PG 16:1_20:4

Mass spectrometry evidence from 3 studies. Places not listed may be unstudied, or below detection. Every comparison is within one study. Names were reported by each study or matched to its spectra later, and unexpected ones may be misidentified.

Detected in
• A549 cells (Homo sapiens)  1 study
• A549 cells (Homo sapiens with Rickettsia parkeri)  1 study
• liver (Mus musculus)  1 study
• liver tumor (Mus musculus)  1 study

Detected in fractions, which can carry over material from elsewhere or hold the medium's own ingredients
• skeletal muscle, mitochondria (Mus musculus)  1 study